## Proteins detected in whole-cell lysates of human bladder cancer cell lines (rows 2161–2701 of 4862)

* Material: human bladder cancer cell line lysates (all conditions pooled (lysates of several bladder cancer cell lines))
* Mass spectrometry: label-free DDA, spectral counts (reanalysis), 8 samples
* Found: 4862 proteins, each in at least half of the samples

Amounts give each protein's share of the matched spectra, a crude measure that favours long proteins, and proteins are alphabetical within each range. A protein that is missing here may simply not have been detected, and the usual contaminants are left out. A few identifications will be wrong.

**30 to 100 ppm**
AARSD1 (Alanyl-tRNA editing protein Aarsd1); ABCB7 (Iron-sulfur clusters transporter ABCB7, mitochondrial); ABCF3 (ATP-binding cassette sub-family F member 3); ABHD14B (Putative protein-lysine deacylase ABHD14B); ABRAXAS2 (BRISC complex subunit Abraxas 2); ACAD11 (Acyl-CoA dehydrogenase family member 11); ACBD3 (Golgi resident protein GCP60); ACSF2 (Medium-chain acyl-CoA ligase ACSF2, mitochondrial); ACSF3 (Malonate--CoA ligase ACSF3, mitochondrial); ACTR10 (Actin-related protein 10); ACYP1 (Acylphosphatase-1); ADPRS (ADP-ribosylhydrolase ARH3); ADRM1 (Proteasomal ubiquitin receptor ADRM1); AGFG1 (Arf-GAP domain and FG repeat-containing protein 1); AGRN (Agrin); AIFM2 (Ferroptosis suppressor protein 1); AKAP8 (A-kinase anchor protein 8); AKR7A2 (Aflatoxin B1 aldehyde reductase member 2); ALAS1 (5-aminolevulinate synthase, non-specific, mitochondrial); ALDH16A1 (Aldehyde dehydrogenase family 16 member A1).
ALG1 (Chitobiosyldiphosphodolichol beta-mannosyltransferase); ALG2 (Alpha-1,3/1,6-mannosyltransferase ALG2); AMDHD2 (N-acetylglucosamine-6-phosphate deacetylase); ANAPC1 (Anaphase-promoting complex subunit 1); ANKRD28 (Serine/threonine-protein phosphatase 6 regulatory ankyrin repeat subunit A); AP1S2 (AP-1 complex subunit sigma-2); AP3S1 (AP-3 complex subunit sigma-1); APLP2 (Amyloid beta precursor like protein 2); AQR (RNA helicase aquarius); ARF5 (ADP-ribosylation factor 5); ARF6 (ADP-ribosylation factor 6); ARFGAP1 (ADP-ribosylation factor GTPase-activating protein 1); ARFGEF1 (Brefeldin A-inhibited guanine nucleotide-exchange protein 1); ARHGAP17 (Rho GTPase-activating protein 17); ARHGAP35 (Rho GTPase-activating protein 35); ARID1A (AT-rich interactive domain-containing protein 1A); ARMT1 (Damage-control phosphatase ARMT1); ARPC3 (Actin-related protein 2/3 complex subunit 3); ARPP19 (cAMP-regulated phosphoprotein 19); ASPSCR1 (Tether containing UBX domain for GLUT4).
ATAD1 (Outer mitochondrial transmembrane helix translocase); ATP11C (Phospholipid-transporting ATPase IG); ATP6V1D (V-type proton ATPase subunit D); ATP6V1E1 (V-type proton ATPase subunit E 1); ATR (Serine/threonine-protein kinase ATR); B2M (Beta-2-microglobulin); B4GALT1 (Beta-1,4-galactosyltransferase 1); BAIAP2 (BAR/IMD domain-containing adapter protein 2); BAIAP2L1 (BAR/IMD domain-containing adapter protein 2-like 1); BCKDHB (2-oxoisovalerate dehydrogenase subunit beta, mitochondrial); BMS1 (Ribosome biogenesis protein BMS1 homolog); BNIP1 (Vesicle transport protein SEC20); BTAF1 (TATA-binding protein-associated factor 172); BZW2 (eIF5-mimic protein 1); C11orf54 (Ester hydrolase C11orf54); C11orf68 (UPF0696 protein C11orf68); CAMK2G (Calcium/calmodulin-dependent protein kinase type II subunit gamma); CANT1 (Soluble calcium-activated nucleotidase 1); CASK (Peripheral plasma membrane protein CASK); CBX1 (Chromobox protein homolog 1).
CBX5 (Chromobox protein homolog 5); CCNB2 (G2/mitotic-specific cyclin-B2); CD109 (CD109 antigen); CD151 (CD151 antigen); CD2AP (CD2-associated protein); CD59 (CD59 glycoprotein); CD63 (CD63 antigen); CDC16 (Cell division cycle protein 16 homolog); CDK2 (Cyclin-dependent kinase 2); CDK4 (Cyclin-dependent kinase 4); CDK9 (Cyclin-dependent kinase 9); CDKAL1 (Threonylcarbamoyladenosine tRNA methylthiotransferase); CFAP20 (Cilia- and flagella-associated protein 20); CHLSN (Protein cholesin); CHMP3 (Charged multivesicular body protein 3); CHMP4A (Charged multivesicular body protein 4a); CKS1B (Cyclin-dependent kinases regulatory subunit 1); CLN6 (Ceroid-lipofuscinosis neuronal protein 6); CLTB (Clathrin light chain B); CMAS (N-acylneuraminate cytidylyltransferase).
CNOT3 (CCR4-NOT transcription complex subunit 3); CNOT9 (CCR4-NOT transcription complex subunit 9); COA7 (Cytochrome c oxidase assembly factor 7); COX20 (Cytochrome c oxidase assembly protein COX20, mitochondrial); COX7A2L (Cytochrome c oxidase subunit 7A2-like, mitochondrial); CRELD2 (Protein disulfide isomerase CRELD2); CRKL (Crk-like protein); CSK (Tyrosine-protein kinase CSK); CSTF2 (Cleavage stimulation factor subunit 2); CTBP2 (C-terminal-binding protein 2); CTR9 (RNA polymerase-associated protein CTR9 homolog); CTSC (Dipeptidyl peptidase 1); CWC15 (Spliceosome-associated protein CWC15 homolog); CWF19L1 (CWF19-like protein 1); CXADR (Coxsackievirus and adenovirus receptor); CYB5B (Cytochrome b5 type B); DAD1 (Dolichyl-diphosphooligosaccharide--protein glycosyltransferase subunit DAD1); DAG1 (Dystroglycan 1); DBR1 (Lariat debranching enzyme); DBT (Lipoamide acyltransferase component of branched-chain alpha-keto acid dehydrogenase complex, mitochondrial).
DCAF1 (DDB1- and CUL4-associated factor 1); DCTN2 (Dynactin subunit 2); DDT (D-dopachrome decarboxylase); DDX41 (Probable ATP-dependent RNA helicase DDX41); DENR (Density-regulated protein); DERL1 (Derlin-1); DFFA (DNA fragmentation factor subunit alpha); DGAT1 (Diacylglycerol O-acyltransferase 1); DHRS3 (Short-chain dehydrogenase/reductase 3); DHX38 (Pre-mRNA-splicing factor ATP-dependent RNA helicase PRP16); DIP2B (Disco-interacting protein 2 homolog B); DIPK2A (Divergent protein kinase domain 2A); DIS3L2 (DIS3-like exonuclease 2); DLGAP5 (Disks large-associated protein 5); DNAJB6 (DnaJ homolog subfamily B member 6); DNAJC11 (DnaJ homolog subfamily C member 11); DNAJC2 (DnaJ homolog subfamily C member 2); DNAJC5 (DnaJ homolog subfamily C member 5); DNMBP (Dynamin-binding protein); DNTTIP2 (Deoxynucleotidyltransferase terminal-interacting protein 2).
DPYD (Dihydropyrimidine dehydrogenase [NADP(+)]); ECHDC1 (Ethylmalonyl-CoA decarboxylase); EDC3 (Enhancer of mRNA-decapping protein 3); EDF1 (Endothelial differentiation-related factor 1); EEF1A2 (Elongation factor 1-alpha 2); EEFSEC (Selenocysteine-specific elongation factor); EIF1AX (Eukaryotic translation initiation factor 1A, X-chromosomal); EIF2AK2 (Interferon-induced, double-stranded RNA-activated protein kinase); ELMOD2 (ELMO domain-containing protein 2); ELOVL5 (Very long chain fatty acid elongase 5); ELP2 (Elongator complex protein 2); EMC7 (Endoplasmic reticulum membrane protein complex subunit 7); EMC8 (ER membrane protein complex subunit 8); EPS15L1 (Epidermal growth factor receptor substrate 15-like 1); ERAP2 (Endoplasmic reticulum aminopeptidase 2); ERBIN (Erbin); ERGIC2 (Endoplasmic reticulum-Golgi intermediate compartment protein 2); ERLEC1 (Endoplasmic reticulum lectin 1); ESF1 (ESF1 homolog); ETFDH (Electron transfer flavoprotein-ubiquinone oxidoreductase, mitochondrial).
EXOC1 (Exocyst complex component 1); EXOC3 (Exocyst complex component 3); EXOC5 (Exocyst complex component 5); EXOC7 (Exocyst complex component 7); EXOSC2 (Exosome complex component RRP4); EXOSC6 (Exosome complex component MTR3); EZH2 (Histone-lysine N-methyltransferase EZH2); FADS1 (Acyl-CoA (8-3)-desaturase); FAH (Fumarylacetoacetase); FAM114A2 (Protein FAM114A2); FARP1 (FERM, ARHGEF and pleckstrin domain-containing protein 1); FASTKD2 (FAST kinase domain-containing protein 2, mitochondrial); FBLIM1 (Filamin-binding LIM protein 1); FIP1L1 (Pre-mRNA 3'-end-processing factor FIP1); FKBP14 (Peptidyl-prolyl cis-trans isomerase FKBP14); FKBP5 (Peptidyl-prolyl cis-trans isomerase FKBP5); FKBP9 (Peptidyl-prolyl cis-trans isomerase FKBP9); FLAD1 (FAD synthase); FMR1 (Fragile X messenger ribonucleoprotein 1); FN3KRP (Ketosamine-3-kinase).
FNDC3B (Fibronectin type III domain-containing protein 3B); FTSJ3 (pre-rRNA 2'-O-ribose RNA methyltransferase FTSJ3); FUCA2 (Plasma alpha-L-fucosidase); FUT8 (Alpha-(1,6)-fucosyltransferase); FXR2 (RNA-binding protein FXR2); G3BP2 (Ras GTPase-activating protein-binding protein 2); GATB (Glutamyl-tRNA(Gln) amidotransferase subunit B, mitochondrial); GFM2 (Ribosome-releasing factor 2, mitochondrial); GGCT (Gamma-glutamylcyclotransferase); GGCX (Vitamin K-dependent gamma-carboxylase); GGH (Gamma-glutamyl hydrolase); GLDC (Glycine dehydrogenase (decarboxylating), mitochondrial); GLYR1 (Cytokine-like nuclear factor N-PAC); GMDS (GDP-mannose 4,6 dehydratase); GMFB (Glia maturation factor beta); GMPPA (Mannose-1-phosphate guanylyltransferase regulatory subunit alpha); GNA13 (Guanine nucleotide-binding protein subunit alpha-13); GNL2 (Nucleolar GTP-binding protein 2); GNPAT (Dihydroxyacetone phosphate acyltransferase); GOLM1 (Golgi membrane protein 1).
GOLT1B (Vesicle transport protein GOT1B); GOPC (Golgi-associated PDZ and coiled-coil motif-containing protein); GOSR2 (Golgi SNAP receptor complex member 2); GPD1L (Glycerol-3-phosphate dehydrogenase 1-like protein); GPHN (Gephyrin); GSK3A (Glycogen synthase kinase-3 alpha); GTF3C1 (General transcription factor 3C polypeptide 1); GTF3C5 (General transcription factor 3C polypeptide 5); GTPBP10 (GTP-binding protein 10); GUSB (Beta-glucuronidase); HACD2 (Very-long-chain (3R)-3-hydroxyacyl-CoA dehydratase 2); HAGH (Hydroxyacylglutathione hydrolase, mitochondrial); HARS2 (Histidine--tRNA ligase, mitochondrial); HINT1 (Adenosine 5'-monophosphoramidase HINT1); HMBS (Porphobilinogen deaminase); HNRNPLL (Heterogeneous nuclear ribonucleoprotein L-like); HPCAL1 (Hippocalcin-like protein 1); HSPA13 (Heat shock 70 kDa protein 13); HTRA2 (Serine protease HTRA2, mitochondrial); IDI1 (Isopentenyl-diphosphate Delta-isomerase 1).
IFI16 (Gamma-interferon-inducible protein 16); IFIT5 (Interferon-induced protein with tetratricopeptide repeats 5); IFT25 (Intraflagellar transport protein 25 homolog); IL18 (Interleukin-18); INTS11 (Integrator complex subunit 11); INTS14 (Integrator complex subunit 14); INTS9 (Integrator complex subunit 9); IPO8 (Importin-8); IRF2BP2 (Interferon regulatory factor 2-binding protein 2); ISCU (Iron-sulfur cluster assembly enzyme ISCU); ITGA5 (Integrin alpha-5); IWS1 (Protein IWS1 homolog); KDM1A (Lysine-specific histone demethylase 1A); KDSR (3-ketodihydrosphingosine reductase); KIAA2013 (Uncharacterized protein KIAA2013); KIF20A (Kinesin-like protein KIF20A); KIF21A (Kinesin-like protein KIF21A); KIF3B (Kinesin-like protein KIF3B); KIFC1 (Kinesin-like protein KIFC1); LACTB (Serine beta-lactamase-like protein LACTB, mitochondrial).
LAMA5 (Laminin subunit alpha-5); LAMTOR3 (Ragulator complex protein LAMTOR3); LANCL1 (Glutathione S-transferase LANCL1); LIMCH1 (LIM and calponin homology domains-containing protein 1); LIPA (Lysosomal acid lipase/cholesteryl ester hydrolase); LMAN2L (VIP36-like protein); LNPK (Endoplasmic reticulum junction formation protein lunapark); LOXL2 (Lysyl oxidase homolog 2); LPCAT2 (Lysophosphatidylcholine acyltransferase 2); LPCAT3 (Lysophospholipid acyltransferase 5); LPIN1 (Phosphatidate phosphatase LPIN1); LRBA (Lipopolysaccharide-responsive and beige-like anchor protein); LSG1 (Large subunit GTPase 1 homolog); LSM6 (U6 snRNA-associated Sm-like protein LSm6); LYRM2 (LYR motif-containing protein 2); LYRM7 (Complex III assembly factor LYRM7); MAP2K3 (Dual specificity mitogen-activated protein kinase kinase 3); MAP4K4 (Mitogen-activated protein kinase kinase kinase kinase 4); MAPK3 (Mitogen-activated protein kinase 3); MARCKSL1 (MARCKS-related protein).
MARK2 (Serine/threonine-protein kinase MARK2); MBLAC2 (Acyl-coenzyme A thioesterase MBLAC2); MCAT (Malonyl-CoA-acyl carrier protein transacylase, mitochondrial); MEAK7 (MTOR-associated protein MEAK7); MECR (Enoyl-[acyl-carrier-protein] reductase, mitochondrial); MED1 (Mediator of RNA polymerase II transcription subunit 1); MET (Hepatocyte growth factor receptor); METAP1 (Methionine aminopeptidase 1); METTL1 (tRNA (guanine-N(7)-)-methyltransferase); MFF (Mitochondrial fission factor); MFN1 (Mitofusin-1); MGAT1 (Alpha-1,3-mannosyl-glycoprotein 2-beta-N-acetylglucosaminyltransferase); MGAT2 (Alpha-1,6-mannosyl-glycoprotein 2-beta-N-acetylglucosaminyltransferase); MICAL1 ([F-actin]-monooxygenase MICAL1); MICALL1 (MICAL-like protein 1); MICU1 (Calcium uptake protein 1, mitochondrial); MINPP1 (Multiple inositol polyphosphate phosphatase 1); MIPEP (Mitochondrial intermediate peptidase); MORF4L2 (Mortality factor 4-like protein 2); MPC2 (Mitochondrial pyruvate carrier 2).
MPG (DNA-3-methyladenine glycosylase); MRM3 (rRNA methyltransferase 3, mitochondrial); MRPL10 (Large ribosomal subunit protein uL10m); MRPL2 (Large ribosomal subunit protein uL2m); MRPL23 (Large ribosomal subunit protein uL23m); MRPL40 (Large ribosomal subunit protein mL40); MRPL41 (Large ribosomal subunit protein mL41); MRPL42 (Large ribosomal subunit protein mL42); MRPL46 (Large ribosomal subunit protein mL46); MRPL49 (Large ribosomal subunit protein mL49); MRPL54 (Large ribosomal subunit protein mL54); MRPL57 (Large ribosomal subunit protein mL63); MRPL9 (Large ribosomal subunit protein bL9m); MRPS10 (Small ribosomal subunit protein uS10m); MRPS11 (Small ribosomal subunit protein uS11m); MRPS17 (Small ribosomal subunit protein uS17m); MRPS24 (Small ribosomal subunit protein uS3m); MRPS26 (Small ribosomal subunit protein mS26); MTCL1 (Microtubule cross-linking factor 1); MTG1 (Mitochondrial ribosome-associated GTPase 1).
MTMR1 (Phosphatidylinositol-3-phosphate phosphatase MTMR1); MTRR (Methionine synthase reductase); MVD (Diphosphomevalonate decarboxylase); NADK2 (NAD kinase 2, mitochondrial); NAXE (NAD(P)H-hydrate epimerase); NBN (Nibrin); NCAPD3 (Condensin-2 complex subunit D3); NDUFA2 (NADH dehydrogenase [ubiquinone] 1 alpha subcomplex subunit 2); NDUFA5 (NADH dehydrogenase [ubiquinone] 1 alpha subcomplex subunit 5); NDUFA6 (NADH dehydrogenase [ubiquinone] 1 alpha subcomplex subunit 6); NDUFAF7 (Protein arginine methyltransferase NDUFAF7, mitochondrial); NDUFB3 (NADH dehydrogenase [ubiquinone] 1 beta subcomplex subunit 3); NDUFB4 (NADH dehydrogenase [ubiquinone] 1 beta subcomplex subunit 4); NDUFB7 (NADH dehydrogenase [ubiquinone] 1 beta subcomplex subunit 7); NDUFC2 (NADH dehydrogenase [ubiquinone] 1 subunit C2); NDUFS4 (NADH dehydrogenase [ubiquinone] iron-sulfur protein 4, mitochondrial); NDUFV2 (NADH dehydrogenase [ubiquinone] flavoprotein 2, mitochondrial); NELFB (Negative elongation factor B); NELFCD (Negative elongation factor C/D); NELFE (Negative elongation factor E).
NEU1 (Sialidase-1); NFXL1 (NF-X1-type zinc finger protein NFXL1); NHERF2 (Na(+)/H(+) exchange regulatory cofactor NHE-RF2); NIF3L1 (NIF3-like protein 1); NIFK (MKI67 FHA domain-interacting nucleolar phosphoprotein); NIP7 (60S ribosome subunit biogenesis protein NIP7 homolog); NIPBL (Nipped-B-like protein); NKRF (NF-kappa-B-repressing factor); NLE1 (Notchless protein homolog 1); NOA1 (Nitric oxide-associated protein 1); NOL9 (Polynucleotide 5'-hydroxyl-kinase NOL9); NOM1 (Nucleolar MIF4G domain-containing protein 1); NPC2 (NPC intracellular cholesterol transporter 2); NR3C1 (Glucocorticoid receptor); NRAS (GTPase NRas); NRBP1 (Nuclear receptor-binding protein); NRM (Nurim); NSUN5 (28S rRNA (cytosine-C(5))-methyltransferase); NT5C3A (Cytosolic 5'-nucleotidase 3A); NTPCR (Cancer-related nucleoside-triphosphatase).
NUDCD2 (NudC domain-containing protein 2); NUDT12 (NAD-capped RNA hydrolase NUDT12); NUMB (Protein numb homolog); NUP58 (Nucleoporin p58/p45); NUSAP1 (Nucleolar and spindle-associated protein 1); OGFR (Opioid growth factor receptor); ORC3 (Origin recognition complex subunit 3); ORC4 (Origin recognition complex subunit 4); ORC5 (Origin recognition complex subunit 5); OSBPL3 (Oxysterol-binding protein-related protein 3); OVCA2 (Esterase OVCA2); P4HA2 (Prolyl 4-hydroxylase subunit alpha-2); PAFAH1B2 (Platelet-activating factor acetylhydrolase IB subunit alpha2); PAFAH1B3 (Platelet-activating factor acetylhydrolase IB subunit alpha1); PAPOLA (Poly(A) polymerase alpha); PAPSS1 (Bifunctional 3'-phosphoadenosine 5'-phosphosulfate synthase 1); PARVA (Alpha-parvin); PBXIP1 (Pre-B-cell leukemia transcription factor-interacting protein 1); PCID2 (PCI domain-containing protein 2); PDCD4 (Programmed cell death protein 4).
PDXDC1 (Pyridoxal-dependent decarboxylase domain-containing protein 1); PEX3 (Peroxisomal biogenesis factor 3); PGM2 (Phosphopentomutase); PGP (Glycerol-3-phosphate phosphatase); PHACTR4 (Phosphatase and actin regulator 4); PHAX (Phosphorylated adapter RNA export protein); PIR (Pirin); PITHD1 (PITH domain-containing protein 1); PKP2 (Plakophilin-2); PLBD2 (Putative phospholipase B-like 2); PLGRKT (Plasminogen receptor (KT)); PLRG1 (Pleiotropic regulator 1); PM20D2 (Xaa-Arg dipeptidase); PMVK (Phosphomevalonate kinase); PNPO (Pyridoxine-5'-phosphate oxidase); POLD3 (DNA polymerase delta subunit 3); POLR1C (DNA-directed RNA polymerases I and III subunit RPAC1); POLR2H (DNA-directed RNA polymerases I, II, and III subunit RPABC3); POM121C (Nuclear envelope pore membrane protein POM 121C); POMK (Protein O-mannose kinase).
PPAN (Suppressor of SWI4 1 homolog); PPIL1 (Peptidyl-prolyl cis-trans isomerase-like 1); PPP1CC (Serine/threonine-protein phosphatase PP1-gamma catalytic subunit); PPP1R13L (RelA-associated inhibitor); PPP1R14B (Protein phosphatase 1 regulatory subunit 14B); PPP1R8 (Nuclear inhibitor of protein phosphatase 1); PPP2R1B (Serine/threonine-protein phosphatase 2A 65 kDa regulatory subunit A beta isoform); PPP4R1 (Serine/threonine-protein phosphatase 4 regulatory subunit 1); PPT1 (Palmitoyl-protein thioesterase 1); PREB (Guanine nucleotide-exchange factor SEC12); PRIM1 (DNA primase small subunit); PRIM2 (DNA primase large subunit); PRKCI (Protein kinase C iota type); PRKD2 (Serine/threonine-protein kinase D2); PRMT3 (Protein arginine N-methyltransferase 3); PROCR (Endothelial protein C receptor); PRPSAP1 (Phosphoribosyl pyrophosphate synthase-associated protein 1); PSMB8 (Proteasome subunit beta type-8); PSMD10 (26S proteasome non-ATPase regulatory subunit 10); PSMG2 (Proteasome assembly chaperone 2).
PSPC1 (Paraspeckle component 1); PTDSS2 (Phosphatidylserine synthase 2); PTK7 (Inactive tyrosine-protein kinase 7); PTMA (Prothymosin alpha); PTP4A2 (Protein tyrosine phosphatase type IVA 2); PTPN14 (Tyrosine-protein phosphatase non-receptor type 14); PTPN23 (Tyrosine-protein phosphatase non-receptor type 23); QKI (KH domain-containing RNA-binding protein QKI); QTRT1 (Queuine tRNA-ribosyltransferase catalytic subunit 1); RAB3D (Ras-related protein Rab-3D); RABEPK (Rab9 effector protein with kelch motifs); RABL6 (Rab-like protein 6); RACGAP1 (Rac GTPase-activating protein 1); RALA (Ras-related protein Ral-A); RANBP6 (Ran-binding protein 6); RARS2 (Probable arginine--tRNA ligase, mitochondrial); RASA1 (Ras GTPase-activating protein 1); RBM10 (RNA-binding protein 10); RBM17 (Splicing factor 45); RBM22 (Pre-mRNA-splicing factor RBM22).
RCC1L (RCC1-like G exchanging factor-like protein); RELA (Transcription factor p65); RELCH (RAB11-binding protein RELCH); RETREG3 (Reticulophagy regulator 3); REXO2 (Oligoribonuclease, mitochondrial); RFC1 (Replication factor C subunit 1); RHEB (GTP-binding protein Rheb); RHOC (Rho-related GTP-binding protein RhoC); RIDA (2-iminobutanoate/2-iminopropanoate deaminase); RIOK1 (Serine/threonine-protein kinase RIO1); RIOX1 (Ribosomal oxygenase 1); RNF20 (E3 ubiquitin-protein ligase BRE1A); RNF40 (E3 ubiquitin-protein ligase BRE1B); RP2 (Protein XRP2); RPL29 (Large ribosomal subunit protein eL29); RPRD1B (Regulation of nuclear pre-mRNA domain-containing protein 1B); RPS26P11 (Putative ribosomal protein eS26-like); RRP1 (Ribosomal RNA processing protein 1 homolog A); RRP7A (Ribosomal RNA-processing protein 7 homolog A); RRS1 (Ribosome biogenesis regulatory protein homolog).
RTF2 (Replication termination factor 2); RUFY1 (RUN and FYVE domain-containing protein 1); RUSF1 (RUS family member 1); SAR1B (Small COPII coat GTPase SAR1B); SCAF8 (SR-related and CTD-associated factor 8); SCAMP2 (Secretory carrier-associated membrane protein 2); SCARB1 (Scavenger receptor class B member 1); SCO2 (Protein SCO2 homolog, mitochondrial); SCPEP1 (Retinoid-inducible serine carboxypeptidase); SDF2 (Stromal cell-derived factor 2); SDF2L1 (Stromal cell-derived factor 2-like protein 1); SEC24A (Protein transport protein Sec24A); SEC24B (Protein transport protein Sec24B); SH2D4A (SH2 domain-containing protein 4A); SH3BGRL (Adapter SH3BGRL); SH3PXD2B (SH3 and PX domain-containing protein 2B); SKIC8 (Superkiller complex protein 8); SLC33A1 (Acetyl-coenzyme A transporter 1); SLC35E1 (Solute carrier family 35 member E1); SLC4A2 (Anion exchange protein 2).
SLC4A7 (Sodium bicarbonate cotransporter 3); SLC7A1 (High affinity cationic amino acid transporter 1); SLTM (SAFB-like transcription modulator); SMAD3 (Mothers against decapentaplegic homolog 3); SMAD4 (Mothers against decapentaplegic homolog 4); SMAP (Small acidic protein); SNAP23 (Synaptosomal-associated protein 23); SNAP29 (Synaptosomal-associated protein 29); SNTB2 (Beta-2-syntrophin); SNX9 (Sorting nexin-9); SPART (Spartin); SPECC1 (Cytospin-B); SPG21 (Maspardin); SQLE (Squalene monooxygenase); SRSF9 (Serine/arginine-rich splicing factor 9); SSR3 (Translocon-associated protein subunit gamma); STAT6 (Signal transducer and activator of transcription 6); STK4 (Serine/threonine-protein kinase 4); STRIP1 (Striatin-interacting protein 1); STRN3 (Striatin-3).
STRN4 (Striatin-4); STX12 (Syntaxin-12); STXBP1 (Syntaxin-binding protein 1); SUMO2 (Small ubiquitin-related modifier 2); SYNPO (Synaptopodin); TACSTD2 (Tumor-associated calcium signal transducer 2); TAP1 (Antigen peptide transporter 1); TBL1XR1 (F-box-like/WD repeat-containing protein TBL1XR1); TBL3 (Transducin beta-like protein 3); TCAF1 (TRPM8 channel-associated factor 1); TCEAL4 (Transcription elongation factor A protein-like 4); TEAD1 (Transcriptional enhancer factor TEF-1); TEX264 (Testis-expressed protein 264); THG1L (Probable tRNA(His) guanylyltransferase); THOC2 (THO complex subunit 2); THUMPD1 (THUMP domain-containing protein 1); TIMM13 (Mitochondrial import inner membrane translocase subunit Tim13); TIMM29 (Mitochondrial import inner membrane translocase subunit Tim29); TIMMDC1 (Complex I assembly factor TIMMDC1, mitochondrial); TM9SF1 (Transmembrane 9 superfamily member 1).
TMED5 (Transmembrane emp24 domain-containing protein 5); TMEM87A (Transmembrane protein 87A); TMF1 (TATA element modulatory factor); TMTC3 (Protein O-mannosyl-transferase TMTC3); TNKS1BP1 (182 kDa tankyrase-1-binding protein); TNPO2 (Transportin-2); TNS3 (Tensin-3); TOE1 (Target of EGR1 protein 1); TOLLIP (Toll-interacting protein); TOMM20 (Mitochondrial import receptor subunit TOM20 homolog); TP53I3 (Quinone oxidoreductase PIG3); TRABD (TraB domain-containing protein); TRAM1 (Translocating chain-associated membrane protein 1); TRIM4 (E3 ubiquitin-protein ligase TRIM4); TRIM56 (E3 ubiquitin-protein ligase TRIM56); TRIP4 (Activating signal cointegrator 1); TRMT61A (tRNA (adenine(58)-N(1))-methyltransferase catalytic subunit TRMT61A); TRNT1 (CCA tRNA nucleotidyltransferase 1, mitochondrial); TTC1 (Tetratricopeptide repeat protein 1); TUBA4A (Tubulin alpha-4A chain).
TUBB2A (Tubulin beta-2A chain); TUBGCP3 (Gamma-tubulin complex component 3); TXNDC12 (Thioredoxin domain-containing protein 12); UBE2C (Ubiquitin-conjugating enzyme E2 C); UBE2D2 (Ubiquitin-conjugating enzyme E2 D2); UBE2V1 (Ubiquitin-conjugating enzyme E2 variant 1); UBE4A (Ubiquitin conjugation factor E4 A); UBE4B (Ubiquitin conjugation factor E4 B); UBR1 (E3 ubiquitin-protein ligase UBR1); UBXN1 (UBX domain-containing protein 1); UCHL5 (Ubiquitin carboxyl-terminal hydrolase isozyme L5); UCK2 (Uridine-cytidine kinase 2); UHRF2 (E3 ubiquitin-protein ligase UHRF2); UPF2 (Regulator of nonsense transcripts 2); UPP1 (Uridine phosphorylase 1); UQCC1 (Ubiquinol-cytochrome c reductase complex assembly factor 1); URB2 (Unhealthy ribosome biogenesis protein 2 homolog); USP19 (Ubiquitin carboxyl-terminal hydrolase 19); VAC14 (Protein VAC14 homolog); VAMP3 (Vesicle-associated membrane protein 3).
VARS2 (Valine--tRNA ligase, mitochondrial); VKORC1L1 (Vitamin K epoxide reductase complex subunit 1-like protein 1); VMP1 (Vacuole membrane protein 1); VPS13A (Intermembrane lipid transfer protein VPS13A); VRK1 (Serine/threonine-protein kinase VRK1); WDR11 (WD repeat-containing protein 11); WDR36 (WD repeat-containing protein 36); WDR5 (WD repeat-containing protein 5); WDR82 (WD repeat-containing protein 82); XPNPEP1 (Xaa-Pro aminopeptidase 1); XPNPEP3 (Xaa-Pro aminopeptidase 3); XRCC4 (DNA repair protein XRCC4); YES1 (Tyrosine-protein kinase Yes); YJU2 (Splicing factor YJU2); YTHDC2 (3'-5' RNA helicase YTHDC2); YTHDF3 (YTH domain-containing family protein 3); ZDHHC13 (Palmitoyltransferase ZDHHC13); ZMYND8 (MYND-type zinc finger-containing chromatin reader ZMYND8); ZNF207 (BUB3-interacting and GLEBS motif-containing protein ZNF207); ZNF622 (Cytoplasmic 60S subunit biogenesis factor ZNF622).
ZNHIT6 (Box C/D snoRNA protein 1).